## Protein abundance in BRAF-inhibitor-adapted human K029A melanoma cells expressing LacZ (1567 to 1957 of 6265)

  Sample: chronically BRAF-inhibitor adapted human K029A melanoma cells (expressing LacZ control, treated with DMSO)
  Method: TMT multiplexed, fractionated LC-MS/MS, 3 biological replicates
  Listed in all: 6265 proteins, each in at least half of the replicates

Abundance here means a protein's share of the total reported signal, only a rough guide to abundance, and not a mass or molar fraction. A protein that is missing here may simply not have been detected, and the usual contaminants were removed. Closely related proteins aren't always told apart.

1567. BUD13, BUD13 homolog: 0.02%
1568. SKIC8, Superkiller complex protein 8: 0.02%
1569. MSH3, DNA mismatch repair protein Msh3: 0.02%
1570. ACSL1, Long-chain-fatty-acid--CoA ligase 1: 0.02%
1571. TXNDC12, Thioredoxin domain-containing protein 12: 0.02%
1572. NOP53, Ribosome biogenesis protein NOP53: 0.02%
1573. S100A11, Protein S100-A11: 0.02%
1574. IRGQ, Immunity-related GTPase family Q protein: 0.02%
1575. ADAMTS4, A disintegrin and metalloproteinase with thrombospondin motifs 4: 0.02%
1576. BLOC1S2, Biogenesis of lysosome-related organelles complex 1 subunit 2: 0.02%
1577. PAF1, RNA polymerase II-associated factor 1 homolog: 0.02%
1578. SNX2, Sorting nexin-2: 0.02%
1579. SFXN1, Sideroflexin-1: 0.02%
1580. ADK, Adenosine kinase: 0.02%
1581. RNGTT, mRNA-capping enzyme: 0.02%
1582. EXOC5, Exocyst complex component 5: 0.02%
1583. RBMS2, RNA-binding motif, single-stranded-interacting protein 2: 0.02%
1584. ZC3HAV1, Zinc finger CCCH-type antiviral protein 1: 0.02%
1585. RPP30, Ribonuclease P protein subunit p30: 0.02%
1586. U2AF2, Splicing factor U2AF 65 kDa subunit: 0.02%
1587. PLEKHA5, Pleckstrin homology domain-containing family A member 5: 0.02%
1588. ITGB5, Integrin beta-5: 0.02%
1589. PTCD3, Small ribosomal subunit protein mS39: 0.02%
1590. DCP1A, mRNA-decapping enzyme 1A: 0.02%
1591. MED23, Mediator of RNA polymerase II transcription subunit 23: 0.02%
1592. DST, Dystonin: 0.02%
1593. PFKL, ATP-dependent 6-phosphofructokinase, liver type: 0.02%
1594. MOGS, Mannosyl-oligosaccharide glucosidase: 0.02%
1595. CIAPIN1, Anamorsin: 0.02%
1596. FAM114A2, Protein FAM114A2: 0.02%
1597. DDX20, Probable ATP-dependent RNA helicase DDX20: 0.02%
1598. USP15, Ubiquitin carboxyl-terminal hydrolase 15: 0.02%
1599. ANAPC1, Anaphase-promoting complex subunit 1: 0.02%
1600. PCYOX1, Prenylcysteine oxidase 1: 0.02%
1601. NUB1, NEDD8 ultimate buster 1: 0.02%
1602. YLPM1, YLP motif-containing protein 1: 0.02%
1603. PLS1, Plastin-1: 0.02%
1604. MRPS25, Small ribosomal subunit protein mS25: 0.02%
1605. ARPC1A, Actin-related protein 2/3 complex subunit 1A: 0.02%
1606. NCDN, Neurochondrin: 0.02%
1607. LIMCH1, LIM and calponin homology domains-containing protein 1: 0.02%
1608. GOLM1, Golgi membrane protein 1: 0.02%
1609. NOM1, Nucleolar MIF4G domain-containing protein 1: 0.02%
1610. NAA35, N-alpha-acetyltransferase 35, NatC auxiliary subunit: 0.02%
1611. ELMSAN1, ELM2 and SANT domain-containing protein 1: 0.02%
1612. ATG3, Ubiquitin-like-conjugating enzyme ATG3: 0.02%
1613. PPIB, Peptidyl-prolyl cis-trans isomerase B: 0.02%
1614. RANGAP1, Ran GTPase-activating protein 1: 0.02%
1615. MAP7D1, MAP7 domain-containing protein 1: 0.02%
1616. TBC1D10B, TBC1 domain family member 10B: 0.02%
1617. RNF20, E3 ubiquitin-protein ligase BRE1A: 0.019%
1618. HNRNPH3, Heterogeneous nuclear ribonucleoprotein H3: 0.019%
1619. RPS28, Small ribosomal subunit protein eS28: 0.019%
1620. SDAD1, Protein SDA1 homolog: 0.019%
1621. ITPR2, Inositol 1,4,5-trisphosphate-gated calcium channel ITPR2: 0.019%
1622. AK1, Adenylate kinase isoenzyme 1: 0.019%
1623. RTN4, Reticulon-4: 0.019%
1624. PRC1, Protein regulator of cytokinesis 1: 0.019%
1625. SACM1L, Phosphatidylinositol-3-phosphatase SAC1: 0.019%
1626. CCNB1, G2/mitotic-specific cyclin-B1: 0.019%
1627. EXOC4, Exocyst complex component 4: 0.019%
1628. MORF4L1, Mortality factor 4-like protein 1: 0.019%
1629. CAPZB, Capping protein (Actin filament) muscle Z-line, beta, isoform CRA_d: 0.019%
1630. POLE, DNA polymerase epsilon catalytic subunit A: 0.019%
1631. UBL4A, Ubiquitin-like protein 4A: 0.019%
1632. DDX42, ATP-dependent RNA helicase DDX42: 0.019%
1633. ZC3H18, Zinc finger CCCH domain-containing protein 18: 0.019%
1634. EXOSC3, Exosome complex component RRP40: 0.019%
1635. CTDSPL2, CTD small phosphatase-like protein 2: 0.019%
1636. VCX3B, Variable charge X-linked protein 3B: 0.019%
1637. QSER1, Glutamine and serine-rich protein 1: 0.019%
1638. NBN, Nibrin: 0.019%
1639. DNAJC21, DnaJ homolog subfamily C member 21: 0.019%
1640. RAP1B, Ras-related protein Rap-1b: 0.019%
1641. UBE4A, Ubiquitin conjugation factor E4 A: 0.019%
1642. OXCT1, Succinyl-CoA:3-ketoacid coenzyme A transferase 1, mitochondrial: 0.019%
1643. VIRMA, Protein virilizer homolog: 0.019%
1644. CSTF3, Cleavage stimulation factor subunit 3: 0.019%
1645. CDC27, Cell division cycle protein 27 homolog: 0.019%
1646. IPO9, Importin-9: 0.019%
1647. SDF2, Stromal cell-derived factor 2: 0.019%
1648. PAK1IP1, p21-activated protein kinase-interacting protein 1: 0.019%
1649. SSX2, Protein SSX2: 0.019%
1650. POR, NADPH--cytochrome P450 reductase: 0.019%
1651. DUS3L, tRNA-dihydrouridine(47) synthase [NAD(P)(+)]-like: 0.019%
1652. SERPINB6, Serpin B6: 0.019%
1653. TRMT10C, tRNA methyltransferase 10 homolog C: 0.019%
1654. PDHB, Pyruvate dehydrogenase E1 component subunit beta, mitochondrial: 0.019%
1655. PMPCA, Mitochondrial-processing peptidase subunit alpha: 0.019%
1656. ITGA5, Integrin alpha-5: 0.019%
1657. PALS2, Protein PALS2: 0.019%
1658. THOP1, Thimet oligopeptidase: 0.019%
1659. CIT, Citron Rho-interacting kinase: 0.019%
1660. ZNF609, Zinc finger protein 609: 0.019%
1661. GRN, Progranulin: 0.019%
1662. TXNDC17, Thioredoxin domain-containing protein 17: 0.019%
1663. MRPL11, Large ribosomal subunit protein uL11m: 0.019%
1664. FIP1L1, Pre-mRNA 3'-end-processing factor FIP1: 0.019%
1665. PELP1, Proline-, glutamic acid- and leucine-rich protein 1: 0.019%
1666. PLK1, Serine/threonine-protein kinase PLK1: 0.019%
1667. CNOT9, CCR4-NOT transcription complex subunit 9: 0.019%
1668. RRP15, RRP15-like protein: 0.019%
1669. BYSL, Bystin: 0.019%
1670. MOB1B, MOB kinase activator 1B: 0.019%
1671. DNAAF5, Dynein axonemal assembly factor 5: 0.019%
1672. MRPS9, Small ribosomal subunit protein uS9m: 0.019%
1673. PLXNB2, Plexin-B2: 0.019%
1674. ITCH, E3 ubiquitin-protein ligase Itchy homolog: 0.019%
1675. ACOX1, Peroxisomal acyl-coenzyme A oxidase 1: 0.019%
1676. IFT122, Intraflagellar transport protein 122 homolog: 0.019%
1677. MADD, MAP kinase-activating death domain protein: 0.019%
1678. PDHX, Pyruvate dehydrogenase protein X component, mitochondrial: 0.019%
1679. FST, Follistatin: 0.019%
1680. ATR, Serine/threonine-protein kinase ATR: 0.019%
1681. SNX1, Sorting nexin-1: 0.019%
1682. LSM14A, Protein LSM14 homolog A: 0.019%
1683. PHB2, Prohibitin-2: 0.019%
1684. DNAJC2, DnaJ homolog subfamily C member 2: 0.019%
1685. PCMT1, Protein-L-isoaspartate O-methyltransferase: 0.019%
1686. CRKL, Crk-like protein: 0.019%
1687. CZIB, CXXC motif containing zinc binding protein: 0.019%
1688. UBR1, E3 ubiquitin-protein ligase UBR1: 0.019%
1689. LYPLA2, Acyl-protein thioesterase 2: 0.019%
1690. ALDH2, Aldehyde dehydrogenase, mitochondrial: 0.019%
1691. UBFD1, Ubiquitin domain-containing protein UBFD1: 0.019%
1692. AGFG1, Arf-GAP domain and FG repeat-containing protein 1: 0.019%
1693. ALDH1A3, Retinaldehyde dehydrogenase 3: 0.019%
1694. PTPN11, Tyrosine-protein phosphatase non-receptor type 11: 0.019%
1695. ASCC3, Activating signal cointegrator 1 complex subunit 3: 0.019%
1696. GLOD4, Glyoxalase domain-containing protein 4: 0.019%
1697. ARID4B, AT-rich interactive domain-containing protein 4B: 0.019%
1698. STAM, Signal transducing adapter molecule 1: 0.019%
1699. TWF2, Twinfilin-2: 0.019%
1700. UBE2G1, Ubiquitin-conjugating enzyme E2 G1: 0.019%
1701. RPL10, Large ribosomal subunit protein uL16: 0.019%
1702. ACTR3, Actin-related protein 3: 0.019%
1703. PLRG1, Pleiotropic regulator 1: 0.018%
1704. MYO19, Unconventional myosin-XIX: 0.018%
1705. SOAT1, Sterol O-acyltransferase 1: 0.018%
1706. ENG, Endoglin: 0.018%
1707. CCDC9, Coiled-coil domain-containing protein 9: 0.018%
1708. TTC27, Tetratricopeptide repeat protein 27: 0.018%
1709. ALDH1B1, Aldehyde dehydrogenase X, mitochondrial: 0.018%
1710. YAP1, Transcriptional coactivator YAP1: 0.018%
1711. FAM3C, Protein FAM3C: 0.018%
1712. PHLDB1, Pleckstrin homology-like domain family B member 1: 0.018%
1713. CORO1C, Coronin-1C: 0.018%
1714. NHLRC2, NHL repeat-containing protein 2: 0.018%
1715. BTAF1, TATA-binding protein-associated factor 172: 0.018%
1716. GTF3C5, General transcription factor 3C polypeptide 5: 0.018%
1717. ORC1, Origin recognition complex subunit 1: 0.018%
1718. NCOR2, Nuclear receptor corepressor 2: 0.018%
1719. BCAR3, Breast cancer anti-estrogen resistance protein 3: 0.018%
1720. IDH3A, Isocitrate dehydrogenase [NAD] subunit alpha, mitochondrial: 0.018%
1721. PFDN4, Prefoldin subunit 4: 0.018%
1722. RPS18, Small ribosomal subunit protein uS13: 0.018%
1723. CTNNB1, Catenin beta-1: 0.018%
1724. MMS19, MMS19 nucleotide excision repair protein homolog: 0.018%
1725. AP3M1, AP-3 complex subunit mu-1: 0.018%
1726. RFC2, Replication factor C subunit 2: 0.018%
1727. SNF8, Vacuolar-sorting protein SNF8: 0.018%
1728. ADAM10, Disintegrin and metalloproteinase domain-containing protein 10: 0.018%
1729. CSNK1A1, Casein kinase I isoform alpha: 0.018%
1730. ATAD3A, ATPase family AAA domain-containing protein 3A: 0.018%
1731. CYC1, Cytochrome c1, heme protein, mitochondrial: 0.018%
1732. SMARCA2, SWI/SNF-related matrix-associated actin-dependent regulator of chromatin subfamily A member 2: 0.018%
1733. ESD, S-formylglutathione hydrolase: 0.018%
1734. TSC2, Tuberin: 0.018%
1735. ARL3, ADP-ribosylation factor-like protein 3: 0.018%
1736. HSDL2, Hydroxysteroid dehydrogenase-like protein 2: 0.018%
1737. ARCN1, Archain 1, isoform CRA_a: 0.018%
1738. ACTR1A, Alpha-centractin: 0.018%
1739. BOP1, Ribosome biogenesis protein BOP1: 0.018%
1740. IPO11, Importin-11: 0.018%
1741. SPCS2, Signal peptidase complex subunit 2: 0.018%
1742. CSRP1, Cysteine and glycine-rich protein 1: 0.018%
1743. PALM2AKAP2, PALM2-AKAP2 fusion protein: 0.018%
1744. BUB1B, Mitotic checkpoint serine/threonine-protein kinase BUB1 beta: 0.018%
1745. MTREX, Exosome RNA helicase MTR4: 0.018%
1746. POLR3E, DNA-directed RNA polymerase III subunit RPC5: 0.018%
1747. MRTO4, mRNA turnover protein 4 homolog: 0.018%
1748. CHD6, Chromodomain-helicase-DNA-binding protein 6: 0.018%
1749. C17orf75, Protein Njmu-R1: 0.018%
1750. TMEM214, Transmembrane protein 214: 0.018%
1751. PLCB3, 1-phosphatidylinositol 4,5-bisphosphate phosphodiesterase beta-3: 0.018%
1752. DDX54, ATP-dependent RNA helicase DDX54: 0.018%
1753. MARK2, Non-specific serine/threonine protein kinase: 0.018%
1754. SMC6, Structural maintenance of chromosomes protein 6: 0.018%
1755. EXOSC6, Exosome complex component MTR3: 0.018%
1756. DEK, Protein DEK: 0.018%
1757. TOMM34, Mitochondrial import receptor subunit TOM34: 0.018%
1758. VPS33B, Vacuolar protein sorting-associated protein 33B: 0.018%
1759. STXBP3, Syntaxin-binding protein 3: 0.018%
1760. KPNA3, Importin subunit alpha-4: 0.018%
1761. SLC25A19, Mitochondrial thiamine pyrophosphate carrier: 0.018%
1762. TRUB1, Pseudouridylate synthase TRUB1: 0.018%
1763. TMEM43, Transmembrane protein 43: 0.018%
1764. PSMB4, Proteasome subunit beta type-4: 0.018%
1765. SENP3, Sentrin-specific protease 3: 0.018%
1766. CAPN2, Calpain-2 catalytic subunit: 0.018%
1767. BAIAP2L1, BAR/IMD domain-containing adapter protein 2-like 1: 0.018%
1768. HOOK3, Protein Hook homolog 3: 0.018%
1769. SCRN1, Secernin-1: 0.018%
1770. YTHDF3, YTH domain-containing family protein 3: 0.018%
1771. ZBTB11, Zinc finger and BTB domain-containing protein 11: 0.018%
1772. WDR26, WD repeat-containing protein 26: 0.018%
1773. FABP5, Fatty acid-binding protein 5: 0.018%
1774. CAMK2D, Calcium/calmodulin-dependent protein kinase type II subunit delta: 0.018%
1775. HSPE1-MOB4, HSPE1-MOB4 readthrough: 0.018%
1776. COPS2, COP9 signalosome complex subunit 2: 0.018%
1777. PARD3, Partitioning defective 3 homolog: 0.018%
1778. GBP2, Guanylate-binding protein 2: 0.018%
1779. DDX55, ATP-dependent RNA helicase DDX55: 0.018%
1780. TSN, Translin: 0.018%
1781. RBPJ, Recombining binding protein suppressor of hairless: 0.018%
1782. HMOX2, Heme oxygenase 2: 0.018%
1783. MTA1, Metastasis-associated protein MTA1: 0.018%
1784. RPL9, Large ribosomal subunit protein uL6: 0.018%
1785. NCALD, Neurocalcin-delta: 0.018%
1786. AP2M1, AP-2 complex subunit mu: 0.018%
1787. RBM12, RNA-binding protein 12: 0.018%
1788. ISYNA1, Inositol-3-phosphate synthase 1: 0.018%
1789. YARS2, Tyrosine--tRNA ligase, mitochondrial: 0.018%
1790. ERP29, Endoplasmic reticulum resident protein 29: 0.018%
1791. MAP1A, Microtubule-associated protein 1A: 0.018%
1792. TFIP11, Tuftelin-interacting protein 11: 0.018%
1793. POU2F1, POU domain, class 2, transcription factor 1: 0.018%
1794. RPL37A, Large ribosomal subunit protein eL43: 0.018%
1795. PNPLA6, Patatin-like phospholipase domain-containing protein 6: 0.018%
1796. SLC4A1AP, Kanadaptin: 0.018%
1797. IGF1R, Insulin-like growth factor 1 receptor: 0.018%
1798. LRWD1, Leucine-rich repeat and WD repeat-containing protein 1: 0.018%
1799. C19orf53, Leydig cell tumor 10 kDa protein homolog: 0.018%
1800. ECI2, Enoyl-CoA delta isomerase 2: 0.018%
1801. KPNA4, Importin subunit alpha-3: 0.018%
1802. MRE11, Double-strand break repair protein MRE11: 0.018%
1803. CUL5, Cullin-5: 0.018%
1804. QKI, KH domain-containing RNA-binding protein QKI: 0.018%
1805. CACYBP, Calcyclin-binding protein: 0.018%
1806. OTUD5, OTU domain-containing protein 5: 0.018%
1807. UBE2C, Ubiquitin-conjugating enzyme E2 C: 0.018%
1808. SARS, Serine--tRNA ligase, cytoplasmic: 0.018%
1809. WASHC5, WASH complex subunit 5: 0.018%
1810. PIR, Pirin: 0.018%
1811. TAMM41, Phosphatidate cytidylyltransferase, mitochondrial: 0.018%
1812. LRCH4, Leucine-rich repeat and calponin homology domain-containing protein 4: 0.018%
1813. CSTB, Cystatin-B: 0.018%
1814. S100A16, Protein S100-A16: 0.017%
1815. PAK1, Serine/threonine-protein kinase PAK 1: 0.017%
1816. FERMT2, Fermitin family homolog 2: 0.017%
1817. EIF1AX, Eukaryotic translation initiation factor 1A, X-chromosomal: 0.017%
1818. MRPL46, Large ribosomal subunit protein mL46: 0.017%
1819. TIMM10B, Mitochondrial import inner membrane translocase subunit Tim10 B: 0.017%
1820. FRYL, Protein furry homolog-like: 0.017%
1821. PHF14, PHD finger protein 14: 0.017%
1822. LRP1, Prolow-density lipoprotein receptor-related protein 1: 0.017%
1823. CDC16, Cell division cycle protein 16 homolog: 0.017%
1824. LAMA4, Laminin subunit alpha-4: 0.017%
1825. HIBCH, 3-hydroxyisobutyryl-CoA hydrolase, mitochondrial: 0.017%
1826. COX5A, Cytochrome c oxidase subunit 5A, mitochondrial: 0.017%
1827. CPSF6, Cleavage and polyadenylation specificity factor subunit 6: 0.017%
1828. NDUFV2, NADH dehydrogenase [ubiquinone] flavoprotein 2, mitochondrial: 0.017%
1829. BRAT1, Integrator complex assembly factor BRAT1: 0.017%
1830. OSBPL8, Oxysterol-binding protein-related protein 8: 0.017%
1831. TUBB4B, Tubulin beta-4B chain: 0.017%
1832. HNRNPA1, Heterogeneous nuclear ribonucleoprotein A1: 0.017%
1833. PNP, Purine nucleoside phosphorylase: 0.017%
1834. OGA, Protein O-GlcNAcase: 0.017%
1835. PPP5C, Serine/threonine-protein phosphatase 5: 0.017%
1836. TLE4, Transducin-like enhancer protein 4: 0.017%
1837. ZZEF1, Zinc finger ZZ-type and EF-hand domain-containing protein 1: 0.017%
1838. UBE3C, Ubiquitin-protein ligase E3C: 0.017%
1839. TPMT, Thiopurine S-methyltransferase: 0.017%
1840. U3KQV3, PPM-type phosphatase domain-containing protein: 0.017%
1841. RAB3D, Ras-related protein Rab-3D: 0.017%
1842. ATP5PF, ATP synthase-coupling factor 6, mitochondrial: 0.017%
1843. PSMD7, 26S proteasome non-ATPase regulatory subunit 7: 0.017%
1844. ARPC5L, Actin-related protein 2/3 complex subunit 5-like protein: 0.017%
1845. ITGAV, Integrin alpha-V: 0.017%
1846. ARPC2, Actin-related protein 2/3 complex subunit 2: 0.017%
1847. ATAD1, Outer mitochondrial transmembrane helix translocase: 0.017%
1848. RBM34, RNA-binding protein 34: 0.017%
1849. GPSM1, G-protein-signaling modulator 1: 0.017%
1850. ZMYM2, Zinc finger MYM-type protein 2: 0.017%
1851. EHMT2, Histone-lysine N-methyltransferase EHMT2: 0.017%
1852. RPRD1B, Regulation of nuclear pre-mRNA domain-containing protein 1B: 0.017%
1853. PRKAR2A, cAMP-dependent protein kinase type II-alpha regulatory subunit: 0.017%
1854. MGME1, Mitochondrial genome maintenance exonuclease 1: 0.017%
1855. ELP2, Elongator complex protein 2: 0.017%
1856. ST3GAL4, CMP-N-acetylneuraminate-beta-galactosamide-alpha-2,3-sialyltransferase 4: 0.017%
1857. LEMD3, Inner nuclear membrane protein Man1: 0.017%
1858. PEX19, Peroxisomal biogenesis factor 19: 0.017%
1859. UTRN, Utrophin: 0.017%
1860. SWAP70, Switch-associated protein 70: 0.017%
1861. MAEA, E3 ubiquitin-protein transferase MAEA: 0.017%
1862. MAPK1, Mitogen-activated protein kinase 1: 0.017%
1863. LUC7L3, Cisplatin resistance-associated overexpressed protein, isoform CRA_b: 0.017%
1864. TPD52, Tumor protein D52: 0.017%
1865. MOCS3, Adenylyltransferase and sulfurtransferase MOCS3: 0.017%
1866. SNX5, Sorting nexin-5: 0.017%
1867. EDC4, Enhancer of mRNA-decapping protein 4: 0.017%
1868. CUL2, Cullin-2: 0.017%
1869. ABCF3, ATP-binding cassette sub-family F member 3: 0.017%
1870. SDC4, Syndecan-4: 0.017%
1871. TMEM165, Putative divalent cation/proton antiporter TMEM165: 0.017%
1872. AKT2, RAC-beta serine/threonine-protein kinase: 0.017%
1873. RNF214, RING finger protein 214: 0.017%
1874. BCCIP, BRCA2 and CDKN1A-interacting protein: 0.017%
1875. ZBTB38, Zinc finger and BTB domain-containing protein 38: 0.017%
1876. GTPBP6, Putative GTP-binding protein 6: 0.017%
1877. ESPL1, Separin: 0.017%
1878. SH3PXD2B, SH3 and PX domain-containing protein 2B: 0.017%
1879. PIK3R4, Phosphoinositide 3-kinase regulatory subunit 4: 0.017%
1880. RPL21, Large ribosomal subunit protein eL21: 0.017%
1881. FTO, Alpha-ketoglutarate-dependent dioxygenase FTO: 0.017%
1882. STX4, Syntaxin-4: 0.017%
1883. SMCHD1, Structural maintenance of chromosomes flexible hinge domain-containing protein 1: 0.017%
1884. SRM, Spermidine synthase: 0.017%
1885. ITGA4, Integrin alpha-4: 0.017%
1886. PLCG1, 1-phosphatidylinositol 4,5-bisphosphate phosphodiesterase gamma-1: 0.017%
1887. DOCK5, Dedicator of cytokinesis protein 5: 0.017%
1888. ITPA, Inosine triphosphate pyrophosphatase: 0.017%
1889. CCDC93, Coiled-coil domain-containing protein 93: 0.017%
1890. IGBP1, Immunoglobulin-binding protein 1: 0.017%
1891. PPAT, Amidophosphoribosyltransferase: 0.017%
1892. CHMP1B, Charged multivesicular body protein 1b: 0.017%
1893. ARHGAP35, Rho GTPase-activating protein 35: 0.017%
1894. UBASH3B, Ubiquitin-associated and SH3 domain-containing protein B: 0.017%
1895. PPIL4, Peptidyl-prolyl cis-trans isomerase-like 4: 0.017%
1896. CISD2, CDGSH iron-sulfur domain-containing protein 2: 0.017%
1897. ZMYM3, Zinc finger MYM-type protein 3: 0.017%
1898. OSBPL9, Oxysterol-binding protein-related protein 9: 0.017%
1899. TBC1D15, TBC1 domain family member 15: 0.017%
1900. PC, Pyruvate carboxylase, mitochondrial: 0.017%
1901. MAP2K3, Dual specificity mitogen-activated protein kinase kinase 3: 0.017%
1902. TAF15, TATA-binding protein-associated factor 2N: 0.017%
1903. SNRPGP15, Putative small nuclear ribonucleoprotein G-like protein 15: 0.017%
1904. SMARCAD1, SWI/SNF-related matrix-associated actin-dependent regulator of chromatin subfamily A containing DEAD/H box 1: 0.017%
1905. GLUD1, Glutamate dehydrogenase 1, mitochondrial: 0.017%
1906. PHB1, Prohibitin 1: 0.017%
1907. RAB21, Ras-related protein Rab-21: 0.017%
1908. ARHGAP12, Rho GTPase-activating protein 12: 0.017%
1909. ARHGEF18, Rho guanine nucleotide exchange factor 18: 0.017%
1910. UBLCP1, Ubiquitin-like domain-containing CTD phosphatase 1: 0.017%
1911. AGK, Acylglycerol kinase, mitochondrial: 0.017%
1912. TPD52L2, Tumor protein D54: 0.017%
1913. NUSAP1, Nucleolar and spindle-associated protein 1: 0.017%
1914. COA6, Cytochrome c oxidase assembly factor 6 homolog: 0.017%
1915. ADAM9, Disintegrin and metalloproteinase domain-containing protein 9: 0.017%
1916. PPIH, Peptidyl-prolyl cis-trans isomerase H: 0.017%
1917. TTC1, Tetratricopeptide repeat protein 1: 0.017%
1918. DSG2, Desmoglein-2: 0.017%
1919. PDCD5, Programmed cell death protein 5: 0.017%
1920. INCENP, Inner centromere protein: 0.017%
1921. PSMF1, Proteasome inhibitor PI31 subunit: 0.017%
1922. IKBKG, NF-kappa-B essential modulator: 0.017%
1923. TRAPPC8, Trafficking protein particle complex subunit 8: 0.017%
1924. CLTB, Clathrin light chain B: 0.017%
1925. ZRANB2, Zinc finger Ran-binding domain-containing protein 2: 0.017%
1926. SPECC1L, Cytospin-A: 0.016%
1927. LY6K, Lymphocyte antigen 6K: 0.016%
1928. EP400, E1A-binding protein p400: 0.016%
1929. PDLIM1, PDZ and LIM domain protein 1: 0.016%
1930. NDUFA8, NADH dehydrogenase [ubiquinone] 1 alpha subcomplex subunit 8: 0.016%
1931. CCAR1, Cell division cycle and apoptosis regulator protein 1: 0.016%
1932. FLRT3, Leucine-rich repeat transmembrane protein FLRT3: 0.016%
1933. GTF3C3, General transcription factor 3C polypeptide 3: 0.016%
1934. DCAF13, DDB1- and CUL4-associated factor 13: 0.016%
1935. ACTL6A, Actin-like protein 6A: 0.016%
1936. ZHX3, Zinc fingers and homeoboxes protein 3: 0.016%
1937. MED21, Mediator of RNA polymerase II transcription subunit 21: 0.016%
1938. CRLF3, Cytokine receptor-like factor 3: 0.016%
1939. NELFCD, Negative elongation factor C/D: 0.016%
1940. HSPA4L, Heat shock 70 kDa protein 4L: 0.016%
1941. KIF23, Kinesin-like protein KIF23: 0.016%
1942. EIF2B3, Translation initiation factor eIF2B subunit gamma: 0.016%
1943. MTMR6, Phosphatidylinositol-3,5-bisphosphate 3-phosphatase MTMR6: 0.016%
1944. STX16, Syntaxin-16: 0.016%
1945. TK1, Thymidine kinase: 0.016%
1946. SEC11A, Signal peptidase complex catalytic subunit SEC11A: 0.016%
1947. MRPL45, Large ribosomal subunit protein mL45: 0.016%
1948. NIFK, MKI67 FHA domain-interacting nucleolar phosphoprotein: 0.016%
1949. PPIL2, RING-type E3 ubiquitin-protein ligase PPIL2: 0.016%
1950. CNOT11, CCR4-NOT transcription complex subunit 11: 0.016%
1951. VPS25, Vacuolar protein-sorting-associated protein 25: 0.016%
1952. CMPK1, UMP-CMP kinase: 0.016%
1953. PRPF40A, Pre-mRNA-processing factor 40 homolog A: 0.016%
1954. DOCK1, Dedicator of cytokinesis protein 1: 0.016%
1955. GNS, N-acetylglucosamine-6-sulfatase: 0.016%
1956. MTX1, Metaxin-1: 0.016%
1957. NOTCH2, Neurogenic locus notch homolog protein 2: 0.016%